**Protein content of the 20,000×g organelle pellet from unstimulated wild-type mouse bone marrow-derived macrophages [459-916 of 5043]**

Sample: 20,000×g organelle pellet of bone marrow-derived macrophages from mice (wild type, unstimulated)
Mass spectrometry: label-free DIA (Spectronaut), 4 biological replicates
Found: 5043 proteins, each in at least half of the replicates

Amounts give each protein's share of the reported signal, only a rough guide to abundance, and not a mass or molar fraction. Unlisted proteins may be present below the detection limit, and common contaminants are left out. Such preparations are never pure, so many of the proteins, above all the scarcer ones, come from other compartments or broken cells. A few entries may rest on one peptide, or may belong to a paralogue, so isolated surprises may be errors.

| Rank | Gene | Abundance (ppm) | Annotated in |
| --- | --- | --- | --- |
| 459 | Cat | 400 | peroxisome |
| 460 | Ssr1 | 400 | endoplasmic reticulum |
| 461 | Bsg | 400 | cell membrane and photoreceptor inner segment |
| 462 | Septin9 | 400 | cytoplasm and cytoskeleton |
| 463 | Sec61b | 400 | endoplasmic reticulum |
| 464 | Rangap1 | 400 | cytoplasm and nucleus |
| 465 | Necap2 | 400 | cytoplasmic vesicle and clathrin-coated vesicle membrane |
| 466 | Fcgr1 | 400 | cell membrane |
| 467 | Nap1l4 | 400 | nucleus and cytoplasm |
| 468 | Ptpra | 400 | cell membrane and cell junction |
| 469 | Eef1d | 390 | nucleus |
| 470 | Prkcd | 390 | cytoplasm and perinuclear region |
| 471 | Vamp3 | 390 | early endosome membrane and recycling endosome membrane |
| 472 | Pik3ap1 | 390 | cytoplasm and cell membrane |
| 473 | Hnrnpa2b1 | 390 | nucleus and nucleoplasm |
| 474 | Stx7 | 390 | early endosome membrane |
| 475 | Serpine1 | 380 | secreted |
| 476 | Ppib | 380 | endoplasmic reticulum and melanosome |
| 477 | Psap | 380 | secreted and lysosome |
| 478 | Hnrnpab | 380 | nucleus and cytoplasm |
| 479 | Vav1 | 380 |  |
| 480 | Plk1 | 380 | nucleus and chromosome |
| 481 | Tpp2 | 380 | cytoplasm and nucleus |
| 482 | Coro7 | 370 | Golgi and cytoplasmic vesicle |
| 483 | Rps21 | 370 | cytoplasm and cytosol |
| 484 | Ykt6 | 370 | cytoplasm and cytosol |
| 485 | Kif2a | 370 | cytoplasm and cytoskeleton |
| 486 | Rab2a | 370 | endoplasmic reticulum and melanosome |
| 487 | Fau | 370 | nucleus and cytoplasm |
| 488 | Dnm2 | 370 | cytoplasm and cytoskeleton |
| 489 | Lmna | 370 | nucleus and nucleoplasm |
| 490 | Stxbp2 | 370 |  |
| 491 | Lims1 | 370 | cell junction and focal adhesion |
| 492 | Cs | 370 | mitochondrion |
| 493 | Armc10 | 370 | endoplasmic reticulum and mitochondrion |
| 494 | Sub1 | 370 | nucleus |
| 495 | Hspa9 | 370 | mitochondrion and nucleus |
| 496 | Atp6v1c1 | 370 | cytoplasmic vesicle and secretory vesicle |
| 497 | Lilrb4a | 370 | cell membrane |
| 498 | Tubb2a | 370 | cytoplasm and cytoskeleton |
| 499 | Por | 370 | endoplasmic reticulum |
| 500 | Fkbp1a | 360 | cytoplasm and cytosol |
| 501 | Nsf | 360 | cytoplasm |
| 502 | Trpv2 | 360 | cell membrane and cytoplasm |
| 503 | Rp2 | 360 | cell membrane and cell projection |
| 504 | Dock8 | 360 | cytoplasm and cell membrane |
| 505 | Dctn2 | 360 | cytoplasm and cytoskeleton |
| 506 | Hspa1l | 360 |  |
| 507 | Fnbp1 | 360 | cytoplasm and cytoskeleton |
| 508 | Ube2c | 360 |  |
| 509 | Cd36 | 360 | cell membrane and apical cell membrane |
| 510 | Swap70 | 360 | cytoplasm and cell membrane |
| 511 | Ap2a2 | 360 | cell membrane and membrane |
| 512 | Mad2l1 | 350 | nucleus and chromosome |
| 513 | Hic2 | 350 | nucleus |
| 514 | Taok3 | 350 | cytoplasm and cell membrane |
| 515 | Map4k1 | 350 |  |
| 516 | Pdcd10 | 350 | cytoplasm and Golgi |
| 517 | Ptk2b | 340 | cytoplasm and perinuclear region |
| 518 | RtcA | 340 | nucleus and nucleoplasm |
| 519 | Kpna3 | 340 | cytoplasm and nucleus |
| 520 | Crip1 | 340 |  |
| 521 | Rac1 | 340 | cell membrane and melanosome |
| 522 | Tbc1d15 | 340 | cytoplasm |
| 523 | Ctnnd1 | 340 | cell junction and adherens junction |
| 524 | Sec23b | 340 | cytoplasmic vesicle and copii-coated vesicle membrane |
| 525 | Serbp1 | 340 | cytoplasm and nucleus |
| 526 | Dstn | 340 |  |
| 527 | Rab14 | 340 | recycling endosome and early endosome membrane |
| 528 | Mdh2 | 340 | mitochondrion |
| 529 | Ppp2ca | 340 | cytoplasm and nucleus |
| 530 | Arhgap45 | 340 | cytoplasm and cell projection |
| 531 | Itgal | 340 | cell membrane |
| 532 | Rpl12 | 340 | cytoplasm |
| 533 | Hnrnpa3 | 340 | nucleus |
| 534 | Dync1li1 | 340 | cytoplasm and chromosome |
| 535 | Casp8 | 340 | cytoplasm and nucleus |
| 536 | Prdx2 | 340 | cytoplasm |
| 537 | Rpl18a | 340 | cytoplasm |
| 538 | Ppp1cc | 330 | cytoplasm and nucleus |
| 539 | Dock10 | 330 | nucleus and cytoplasm |
| 540 | Serpinb6 | 330 | cytoplasm |
| 541 | Dync1i2 | 330 | cytoplasm and cytoskeleton |
| 542 | Atp6v1b2 | 330 | apical cell membrane and melanosome |
| 543 | Septin7 | 330 | cytoplasm and chromosome |
| 544 | Tmsb10 | 330 | cytoplasm and cytoskeleton |
| 545 | Gsto1 | 320 | cytoplasm and cytosol |
| 546 | Napa | 320 | cell membrane |
| 547 | Tpm4 | 320 | cytoplasm and cytoskeleton |
| 548 | Exoc4 | 320 | midbody and midbody ring |
| 549 | Ahcyl2 | 320 | cytoplasm and microsome |
| 550 | Vps29 | 320 | cytoplasm and membrane |
| 551 | Dync1li2 | 320 | cytoplasm and cytoskeleton |
| 552 | Dock2 | 320 | endomembrane system and cytoplasm |
| 553 | Ccdc124 | 320 | cytoplasm and cytoskeleton |
| 554 | Rras | 320 | cell membrane |
| 555 | Samhd1 | 320 | nucleus and chromosome |
| 556 | Pcna | 320 | nucleus |
| 557 | Ipo5 | 320 | cytoplasm and nucleus |
| 558 | Riok1 | 320 | cytoplasm and cytosol |
| 559 | Ifitm2 | 320 | cell membrane and lysosome |
| 560 | Otub1 | 310 | cytoplasm |
| 561 | Ezr | 310 | apical cell membrane and cell projection |
| 562 | Dynlrb1 | 310 | cytoplasm and cytoskeleton |
| 563 | M6pr | 310 | lysosome |
| 564 | Nmt1 | 310 | cytoplasm and cytosol |
| 565 | Cd48 | 310 | cell membrane and membrane raft |
| 566 | Pgls | 310 | cytoplasm |
| 567 | Psmd5 | 310 |  |
| 568 | Psmc2 | 310 | cytoplasm |
| 569 | Eif2a | 310 |  |
| 570 | Rbm3 | 310 | nucleus and cytoplasm |
| 571 | Mcm4 | 310 | nucleus and chromosome |
| 572 | Pdlim5 | 310 | postsynaptic density and presynapse |
| 573 | Ap1b1 | 310 | cytoplasmic vesicle and clathrin-coated vesicle membrane |
| 574 | Adam10 | 310 | cell membrane and Golgi |
| 575 | Ppp1r18 | 310 | cytoplasm and cytoskeleton |
| 576 | Eif2s3y | 310 |  |
| 577 | Ncf4 | 300 | cytoplasm and cytosol |
| 578 | Fcgr3 | 300 | cell membrane |
| 579 | Slc2a1 | 300 | cell membrane and photoreceptor inner segment |
| 580 | Vps26a | 300 | cytoplasm and endosome membrane |
| 581 | Syncrip | 300 | nucleus and nucleoplasm |
| 582 | Colgalt1 | 300 | endoplasmic reticulum |
| 583 | Srgap2 | 300 | cell membrane and cell projection |
| 584 | Slc25a4 | 300 | mitochondrion and membrane |
| 585 | Sptan1 | 300 | cytoplasm and cytoskeleton |
| 586 | Rab1b | 300 | cytoplasm and membrane |
| 587 | Itgb5 | 300 | cell membrane |
| 588 | Pdlim7 | 300 | cytoplasm and cytoskeleton |
| 589 | Abce1 | 300 | cytoplasm and mitochondrion |
| 590 | Fubp1 | 300 | nucleus |
| 591 | Paics | 300 |  |
| 592 | Atp5mf | 300 | mitochondrion |
| 593 | Stk10 | 300 | cell membrane |
| 594 | Parvg | 300 | cell junction and focal adhesion |
| 595 | Psmb6 | 300 | cytoplasm and nucleus |
| 596 | Cept1 | 300 | endoplasmic reticulum and nucleus |
| 597 | Cox4i1 | 290 | mitochondrion |
| 598 | S100a13 | 290 | cytoplasm and secreted |
| 599 | Ctss | 290 | lysosome and secreted |
| 600 | Ube2d3 | 290 | cell membrane and endosome membrane |
| 601 | Rab35 | 290 | cell membrane and membrane |
| 602 | Nagpa | 290 | Golgi |
| 603 | Vps52 | 290 | Golgi and endosome membrane |
| 604 | Eif4g1 | 290 | cytoplasm and nucleus |
| 605 | Hspd1 | 290 | mitochondrion |
| 606 | Srpk2 | 290 | cytoplasm and nucleus |
| 607 | Ube2k | 290 | cytoplasm |
| 608 | Dnaja2 | 290 | membrane |
| 609 | Xpo5 | 290 | nucleus and cytoplasm |
| 610 | Snd1 | 290 | cytoplasm and nucleus |
| 611 | Cspg4 | 290 | cell membrane and apical cell membrane |
| 612 | Ralb | 290 | cell membrane and midbody |
| 613 | Sdcbp | 280 | cell junction and focal adhesion |
| 614 | Kif5b | 280 | cytoplasm and cytoskeleton |
| 615 | Hspe1 | 280 | mitochondrion |
| 616 | Naca | 280 | cytoplasm and nucleus |
| 617 | Ap1g1 | 280 | Golgi and cytoplasmic vesicle |
| 618 | Gusb | 280 | lysosome and endoplasmic reticulum |
| 619 | Slc37a2 | 280 | endoplasmic reticulum |
| 620 | Mocs3 | 280 | cytoplasm and cytosol |
| 621 | Rassf4 | 280 |  |
| 622 | Uap1l1 | 280 |  |
| 623 | Exoc8 | 280 | cytoplasm and perinuclear region |
| 624 | Tmem43 | 280 | endoplasmic reticulum and nucleus |
| 625 | Hsd17b4 | 280 | peroxisome |
| 626 | Cand1 | 280 | cytoplasm and nucleus |
| 627 | Vta1 | 280 | cytoplasm and endosome membrane |
| 628 | Tomm34 | 280 | cytoplasm and mitochondrion |
| 629 | Pirb | 280 | cell membrane |
| 630 | Septin11 | 280 | cytoplasm and cytoskeleton |
| 631 | Alox5ap | 280 | nucleus and endoplasmic reticulum |
| 632 | Tubb3 | 280 | cytoplasm and cytoskeleton |
| 633 | Rasa3 | 280 |  |
| 634 | Gnaq | 270 | cell membrane and Golgi |
| 635 | Stmn1 | 270 | cytoplasm and cytoskeleton |
| 636 | Ndufa4 | 270 | mitochondrion |
| 637 | Atp6v1e1 | 270 | apical cell membrane and cytoplasmic vesicle |
| 638 | Bub1 | 270 | nucleus and chromosome |
| 639 | Pgrmc1 | 270 | microsome membrane and endoplasmic reticulum |
| 640 | Elmo2 | 270 | cytoplasm and cytosol |
| 641 | Casp1 | 270 | cytoplasm and cell membrane |
| 642 | Cyb5a | 270 | endoplasmic reticulum and microsome membrane |
| 643 | Cyb5r3 | 270 | endoplasmic reticulum and mitochondrion |
| 644 | Ugt1a7 | 270 | endoplasmic reticulum |
| 645 | Sh3bgrl | 270 | cytoplasm and cytosol |
| 646 | Tubal3 | 270 | cytoplasm and cytoskeleton |
| 647 | Cox6c | 270 | mitochondrion |
| 648 | Fcgr2 | 270 | cell membrane and cytoplasm |
| 649 | Eif4b | 270 |  |
| 650 | Flii | 260 | nucleus and cytoplasm |
| 651 | Sugt1 | 260 | cytoplasm and nucleus |
| 652 | Slc16a1 | 260 | cell membrane and basolateral cell membrane |
| 653 | Sec61a1 | 260 | endoplasmic reticulum |
| 654 | Gna15 | 260 |  |
| 655 | Zyx | 260 | cytoplasm and cytoskeleton |
| 656 | Gnb1 | 260 |  |
| 657 | Atp5f1c | 260 | mitochondrion |
| 658 | Hdlbp | 260 | cytoplasm and nucleus |
| 659 | Pxn | 260 | cytoplasm and cytoskeleton |
| 660 | Tes | 260 | cytoplasm and cell junction |
| 661 | Tpt1 | 260 | cytoplasm |
| 662 | Nrp2 | 260 | membrane |
| 663 | Eprs1 | 260 | cytoplasm and cytosol |
| 664 | Psma1 | 260 | cytoplasm and nucleus |
| 665 | Ube2m | 260 |  |
| 666 | Plek | 260 |  |
| 667 | Srsf2 | 260 | nucleus and nucleoplasm |
| 668 | Dynll1 | 260 | cytoplasm and cytoskeleton |
| 669 | Kctd12 | 260 | presynaptic cell membrane and postsynaptic cell membrane |
| 670 | Snx9 | 260 | cytoplasmic vesicle membrane and cell membrane |
| 671 | Rpl39 | 260 | cytoplasm |
| 672 | Tns3 | 260 | cell junction and focal adhesion |
| 673 | Fus | 260 | nucleus |
| 674 | Itpa | 260 | cytoplasm |
| 675 | Atp6v1g1 | 250 | apical cell membrane |
| 676 | Mpeg1 | 250 | cytoplasmic vesicle membrane and cytoplasmic vesicle |
| 677 | Map4 | 250 | cytoplasm and cytoskeleton |
| 678 | Lman1 | 250 | endoplasmic reticulum and Golgi |
| 679 | Eif3a | 250 | cytoplasm and cytoskeleton |
| 680 | Phb1 | 250 | mitochondrion and nucleus |
| 681 | Rap2c | 250 | cytoplasm and recycling endosome membrane |
| 682 | Plcg2 | 250 | membrane raft |
| 683 | Dars1 | 250 | cytoplasm |
| 684 | Aprt | 250 | cytoplasm |
| 685 | Copa | 250 | cytoplasm and Golgi |
| 686 | Tbc1d10b | 250 | cytoplasm |
| 687 | Arrb2 | 250 | cytoplasm and nucleus |
| 688 | Sec61g | 250 | endoplasmic reticulum |
| 689 | Birc6 | 250 | Golgi and endosome |
| 690 | Impdh2 | 250 | cytoplasm and nucleus |
| 691 | Cr1l | 250 | membrane |
| 692 | Bzw1 | 250 |  |
| 693 | Nudc | 250 | cytoplasm and cytoskeleton |
| 694 | Stx4 | 250 | cell membrane and cell projection |
| 695 | Stk17b | 250 | nucleus and cell membrane |
| 696 | Ddx6 | 250 | cytoplasm and p-body |
| 697 | Rps27l | 250 |  |
| 698 | Psmd12 | 250 |  |
| 699 | Mcm5 | 250 | nucleus and chromosome |
| 700 | Hnrnpf | 240 | nucleus and nucleoplasm |
| 701 | Dock11 | 240 |  |
| 702 | Cstb | 240 | cytoplasm |
| 703 | Drg2 | 240 | nucleus and cytoplasm |
| 704 | Gvin1 | 240 | cytoplasm and cytosol |
| 705 | Heatr5a | 240 |  |
| 706 | Akr1a1 | 240 | cytoplasm and cytosol |
| 707 | Twf1 | 240 | cytoplasm and cytoskeleton |
| 708 | Ap1m1 | 240 | Golgi and cytoplasmic vesicle |
| 709 | Capns1 | 240 | cytoplasm and cell membrane |
| 710 | Stat6 | 240 | cytoplasm and nucleus |
| 711 | Prdx5 | 240 | mitochondrion and cytoplasm |
| 712 | Atp6v1h | 240 | cytoplasmic vesicle and clathrin-coated vesicle membrane |
| 713 | Abracl | 240 |  |
| 714 | Get3 | 240 | cytoplasm and endoplasmic reticulum |
| 715 | Tut7 | 240 | cytoplasm |
| 716 | Kcnab2 | 240 | cytoplasm and membrane |
| 717 | Rps15 | 240 | cytoplasm |
| 718 | Eef1b | 240 |  |
| 719 | H1-2 | 240 | nucleus and chromosome |
| 720 | Hmox1 | 230 | endoplasmic reticulum |
| 721 | Arhgef2 | 230 | cytoplasm and cytoskeleton |
| 722 | Psma5 | 230 | cytoplasm and nucleus |
| 723 | Atp5f1d | 230 | mitochondrion |
| 724 | Copb1 | 230 | cytoplasm and Golgi |
| 725 | Rps6ka1 | 230 | nucleus and cytoplasm |
| 726 | Psmc1 | 230 | cytoplasm and nucleus |
| 727 | Prdx6 | 230 | cytoplasm and lysosome |
| 728 | Gmfb | 230 |  |
| 729 | Dctn1 | 230 | cytoplasm and cytoskeleton |
| 730 | Stxbp3 | 230 | cytoplasm and cytosol |
| 731 | Pde6d | 230 | cytoplasm and cytosol |
| 732 | Parvb | 230 | cell junction and focal adhesion |
| 733 | Sgpl1 | 230 | endoplasmic reticulum |
| 734 | Cenpe | 230 | cytoplasm and cytoskeleton |
| 735 | Psma6 | 230 | cytoplasm and nucleus |
| 736 | Rcc2 | 230 | nucleus and nucleolus |
| 737 | Apobr | 230 | cell membrane |
| 738 | Atg3 | 230 | cytoplasm |
| 739 | Fasn | 230 | cytoplasm and melanosome |
| 740 | Oxsr1 | 230 | cytoplasm |
| 741 | Rnf213 | 230 | cytoplasm and cytosol |
| 742 | Psmd2 | 230 |  |
| 743 | Snx12 | 220 | membrane |
| 744 | Uchl1 | 220 | cytoplasm and endoplasmic reticulum |
| 745 | Elmo1 | 220 | cytoplasm and cell membrane |
| 746 | Abcb1b | 220 | cell membrane and apical cell membrane |
| 747 | Arpc5l | 220 | cytoplasm and cytoskeleton |
| 748 | Rab18 | 220 | endoplasmic reticulum and Golgi |
| 749 | Rftn1 | 220 | cell membrane and cytoplasm |
| 750 | Dnm1l | 220 | cytoplasm and cytosol |
| 751 | Inpp5d | 220 | cytoplasm and cell membrane |
| 752 | Eif6 | 220 | cytoplasm and nucleus |
| 753 | Arhgef6 | 220 | cell projection and lamellipodium |
| 754 | Gspt1 | 220 |  |
| 755 | Psmd11 | 220 |  |
| 756 | Csrp1 | 220 | nucleus |
| 757 | Rab21 | 220 | endoplasmic reticulum and Golgi |
| 758 | Vdac1 | 220 | mitochondrion and cell membrane |
| 759 | Cd63 | 220 | cell membrane and lysosome |
| 760 | Mthfd1 | 220 | cytoplasm |
| 761 | Bin2 | 220 | cytoplasm and cell projection |
| 762 | Psmb1 | 220 | cytoplasm and nucleus |
| 763 | Skp1 | 220 |  |
| 764 | Cd47 | 220 | cell membrane |
| 765 | Dnaja1 | 220 | membrane and cytoplasm |
| 766 | Pcyt1a | 220 | cytoplasm and cytosol |
| 767 | Glud1 | 220 | mitochondrion and endoplasmic reticulum |
| 768 | Blvrb | 220 | cytoplasm |
| 769 | H1-1 | 220 | nucleus and chromosome |
| 770 | Twf2 | 220 | cytoplasm and cytoskeleton |
| 771 | Cyth4 | 220 | cell membrane |
| 772 | Macf1 | 220 | cytoplasm and cytoskeleton |
| 773 | Csk | 210 | cytoplasm and cell membrane |
| 774 | Bub3 | 210 | nucleus and chromosome |
| 775 | Rps27 | 210 | cytoplasm and nucleus |
| 776 | Dera | 210 | cytoplasm and cytoplasmic granule |
| 777 | Lipa | 210 | lysosome |
| 778 | Hk3 | 210 |  |
| 779 | Hint1 | 210 | cytoplasm and nucleus |
| 780 | Rab22a | 210 | endosome membrane and cell membrane |
| 781 | Rhoa | 210 | cell membrane and cytoplasm |
| 782 | Sh3glb1 | 210 | cytoplasm and Golgi |
| 783 | Tmsb4x | 210 | cytoplasm and cytoskeleton |
| 784 | Fmnl2 | 210 |  |
| 785 | Psmb4 | 210 | cytoplasm and nucleus |
| 786 | Cox5a | 210 | mitochondrion |
| 787 | Afdn | 210 | cell junction and adherens junction |
| 788 | Igf2r | 210 | Golgi and endosome membrane |
| 789 | Ftl1 | 210 | cytoplasm and cytoplasmic vesicle |
| 790 | Hat1 | 210 | nucleus and mitochondrion |
| 791 | Map2k2 | 210 | cytoplasm and membrane |
| 792 | Lnpep | 210 | cell membrane and endomembrane system |
| 793 | Anxa3 | 210 |  |
| 794 | Fabp5 | 210 | cytoplasm and nucleus |
| 795 | Prkcsh | 210 | endoplasmic reticulum |
| 796 | C1qb | 210 | secreted and cell surface |
| 797 | Gart | 210 |  |
| 798 | Aco2 | 210 | mitochondrion |
| 799 | Eif2s2 | 210 | cytoplasm and cytosol |
| 800 | Arhgdib | 210 | cytoplasm and cytosol |
| 801 | Acap2 | 210 | endosome membrane and cell membrane |
| 802 | Ranbp1 | 210 |  |
| 803 | Pebp1 | 210 | cytoplasm |
| 804 | Bin1 | 210 | nucleus and cytoplasm |
| 805 | Prkacb | 210 | cytoplasm and cell membrane |
| 806 | Arf4 | 210 | Golgi and membrane |
| 807 | Stt3b | 210 | endoplasmic reticulum |
| 808 | Upf1 | 210 | cytoplasm and p-body |
| 809 | Nceh1 | 200 | cell membrane and microsome |
| 810 | Eif3l | 200 | cytoplasm |
| 811 | Plekho2 | 200 |  |
| 812 | Ap3b1 | 200 | cytoplasmic vesicle and clathrin-coated vesicle membrane |
| 813 | Kpna1 | 200 | cytoplasm and nucleus |
| 814 | Cdk2 | 200 | cytoplasm and cytoskeleton |
| 815 | Stt3a | 200 | endoplasmic reticulum |
| 816 | Eif4h | 200 | cytoplasm and perinuclear region |
| 817 | Eif2b5 | 200 | cytoplasm and cytosol |
| 818 | Gpr84 | 200 | cell membrane |
| 819 | Ssr4 | 200 | endoplasmic reticulum |
| 820 | Elavl1 | 200 | cytoplasm and nucleus |
| 821 | B2m | 200 | secreted |
| 822 | Hsd17b12 | 200 | endoplasmic reticulum |
| 823 | Polr2a | 200 | nucleus and cytoplasm |
| 824 | Tnpo1 | 200 | cytoplasm and nucleus |
| 825 | Cox5b | 200 | mitochondrion |
| 826 | Ctsz | 200 | lysosome |
| 827 | Hnrnph1 | 200 | nucleus and nucleoplasm |
| 828 | Fhod1 | 200 | cytoplasm and cytosol |
| 829 | Hmcn2 | 200 | secreted and extracellular space |
| 830 | Eif3i | 200 | cytoplasm |
| 831 | Arhgap18 | 200 | cytoplasm |
| 832 | Eif3e | 200 | cytoplasm and nucleus |
| 833 | Memo1 | 200 |  |
| 834 | Dlgap5 | 200 | nucleus and cytoplasm |
| 835 | Hip1 | 200 | cytoplasm and nucleus |
| 836 | Hnrnpd | 200 | nucleus and cytoplasm |
| 837 | Pitpna | 200 | cytoplasm and nucleus |
| 838 | Washc5 | 200 | cytoplasm and cytosol |
| 839 | Kpna4 | 190 | cytoplasm and nucleus |
| 840 | Eif5 | 190 | cytoplasm |
| 841 | Osbpl8 | 190 | endoplasmic reticulum and nucleus |
| 842 | Ddx17 | 190 | nucleus and nucleolus |
| 843 | Dnajc2 | 190 | nucleus and cytoplasm |
| 844 | Capn1 | 190 | cytoplasm and cell membrane |
| 845 | Arcn1 | 190 | cytoplasm and Golgi |
| 846 | Nup93 | 190 | nucleus and nuclear pore complex |
| 847 | Mtco2 | 190 | mitochondrion |
| 848 | Psma3 | 190 | cytoplasm and nucleus |
| 849 | Hexa | 190 | lysosome |
| 850 | Lrrc25 | 190 | membrane and cytoplasm |
| 851 | Atp5me | 190 | mitochondrion |
| 852 | Vdac3 | 190 | mitochondrion and membrane |
| 853 | Rrbp1 | 190 | endoplasmic reticulum |
| 854 | Stat1 | 190 | cytoplasm and nucleus |
| 855 | Gosr2 | 190 | Golgi and endoplasmic reticulum |
| 856 | Qars1 | 190 | cytoplasm and cytosol |
| 857 | Stxbp1 | 190 | cytoplasm and cytosol |
| 858 | Phb2 | 190 | mitochondrion and cytoplasm |
| 859 | Glmp | 190 | lysosome |
| 860 | Eea1 | 190 | cytoplasm and early endosome membrane |
| 861 | Atxn10 | 190 | cytoplasm and perinuclear region |
| 862 | Gpsm3 | 190 | cytoplasm |
| 863 | Bag6 | 190 | cytoplasm and cytosol |
| 864 | Psmb2 | 190 | cytoplasm and nucleus |
| 865 | Pdia4 | 190 | endoplasmic reticulum and melanosome |
| 866 | Ncapd2 | 190 | nucleus and cytoplasm |
| 867 | Nlrp3 | 190 | cytoplasm and cytosol |
| 868 | Set | 190 | cytoplasm and cytosol |
| 869 | Rpl30 | 190 | cytoplasm |
| 870 | Iars1 | 180 | cytoplasm and cytosol |
| 871 | St13 | 180 | cytoplasm |
| 872 | Anapc2 | 180 |  |
| 873 | Hmgb1 | 180 | nucleus and cytoplasm |
| 874 | Rad23b | 180 | nucleus and cytoplasm |
| 875 | Cd300a | 180 | cell membrane |
| 876 | Naa15 | 180 | cytoplasm and nucleus |
| 877 | Cab39 | 180 | cytoplasm |
| 878 | Pals2 | 180 | membrane |
| 879 | Atp2b4 | 180 | membrane and cell projection |
| 880 | Rab11b | 180 | recycling endosome membrane and cytoplasmic vesicle |
| 881 | Celf2 | 180 | nucleus and cytoplasm |
| 882 | Hectd1 | 180 |  |
| 883 | Atp2a1 | 180 | endoplasmic reticulum and sarcoplasmic reticulum membrane |
| 884 | Smc4 | 180 | nucleus and cytoplasm |
| 885 | Ano6 | 180 | cell membrane |
| 886 | Pld4 | 180 | endoplasmic reticulum and Golgi |
| 887 | Lmnb1 | 180 | nucleus |
| 888 | Eps15 | 180 | cytoplasm and cell membrane |
| 889 | Tecr | 180 | endoplasmic reticulum |
| 890 | Scp2 | 180 | cytoplasm and peroxisome |
| 891 | Txnrd1 | 180 | cytoplasm |
| 892 | Psmd14 | 180 |  |
| 893 | Copb2 | 180 | cytoplasm and cytosol |
| 894 | Glrx3 | 180 | cytoplasm and cytosol |
| 895 | Slc44a1 | 180 | cell membrane and mitochondrion |
| 896 | Pafah1b1 | 180 | cytoplasm and cytoskeleton |
| 897 | Blvra | 180 | cytoplasm and cytosol |
| 898 | Limd2 | 180 | cytoplasm and nucleus |
| 899 | Tsg101 | 180 | cytoplasm and early endosome membrane |
| 900 | Atp5pb | 180 | mitochondrion |
| 901 | Glipr2 | 180 | Golgi |
| 902 | Iars2 | 180 | mitochondrion |
| 903 | Ddx1 | 180 | nucleus and cytoplasm |
| 904 | Stk4 | 180 | cytoplasm and nucleus |
| 905 | Gtpbp1 | 180 | cytoplasm |
| 906 | Vcl | 180 | cell membrane and cell junction |
| 907 | Baiap2 | 180 | cytoplasm and membrane |
| 908 | Stk24 | 180 | cytoplasm and nucleus |
| 909 | Csde1 | 180 | cytoplasm and stress granule |
| 910 | Reep5 | 180 | endoplasmic reticulum and sarcoplasmic reticulum membrane |
| 911 | Hook3 | 180 | cytoplasm and cytoskeleton |
| 912 | Map7d1 | 170 | cytoplasm and cytoskeleton |
| 913 | Hmgb2 | 170 | nucleus and chromosome |
| 914 | Exoc1 | 170 | midbody and midbody ring |
| 915 | Gps1 | 170 | cytoplasm and nucleus |
| 916 | Sri | 170 | cytoplasm and sarcoplasmic reticulum membrane |